**PCK2, phosphoenolpyruvate carboxykinase (GTP) in Sus scrofa**

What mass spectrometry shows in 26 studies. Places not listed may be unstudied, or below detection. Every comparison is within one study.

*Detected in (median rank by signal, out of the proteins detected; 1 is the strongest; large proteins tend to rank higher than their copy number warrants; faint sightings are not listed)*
• liver	rank 26 of 3700 (2 studies, 20 to 33)
• kidney	rank 28 of 3300 (1 study)
• anterior pituitary cells	rank 170 of 6400 (1 study)
• glomerulus	rank 120 of 1400 (1 study)
• jejunum	rank 130 of 1300 (1 study)
• IPEC-J2 cells (Sus scrofa with Salmonella enterica)	rank 180 of 2100 (1 study)
• IPEC-J2 cells	rank 180 of 2000 (1 study)
• stomach pylorus	rank 330 of 3000 (1 study)
• duodenum	rank 420 of 3500 (1 study)
• distal colon	rank 410 of 3200 (1 study)
• pancreatic ductal organoids	rank 790 of 8300 (1 study)
• jejunum (Sus scrofa domesticus with Porcine epidemic diarrhea virus)	rank 330 of 1300 (1 study)
• peripheral blood mononuclear cells	rank 540 of 2800 (1 study)
• cecum	rank 750 of 3500 (1 study)
• lung	rank 1000 of 4600 (1 study)
• pancreas	rank 1200 of 6500 (2 studies, 1100 to 1300)
• sperm	rank 840 of 1500 (2 studies, 620 to 1100)
• granulosa cells	rank 1400 of 3700 (2 studies, 1300 to 1600)
• ileum	rank 1400 of 3300 (1 study)
• heart left ventricle	rank 1500 of 3500 (1 study)
• endometrium	rank 1800 of 5100 (1 study)
• pituitary gland	rank 2000 of 6400 (1 study)
• vocal fold	rank 1000 of 1600 (1 study)
• lung lower lobe	rank 1500 of 3200 (1 study)
• lung	rank 2100 of 6100 (1 study)
• proximal colon	rank 1600 of 3500 (1 study)
• right atrium	rank 2000 of 5200 (1 study)
• lung upper lobe	rank 1600 of 2900 (1 study)
• left atrium	rank 2200 of 5200 (1 study)
• jejunum	rank 2000 of 3500 (1 study)
• left ventricle	rank 2600 of 5000 (1 study)
• right ventricle	rank 2700 of 5000 (1 study)

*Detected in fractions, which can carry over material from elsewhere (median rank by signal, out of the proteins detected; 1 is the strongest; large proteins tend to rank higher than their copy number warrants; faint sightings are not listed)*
• kidney, cytosol	rank 9 of 1600 (1 study)
• liver, cytosol	rank 14 of 1300 (1 study)
• liver, microsomes	rank 71 of 1800 (1 study)
• liver, microsomes	rank 84 of 1600 (1 study)

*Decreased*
• PEDV infection vs uninfected control [jejunum of 7-day-old piglets]: 2.7x (n=7)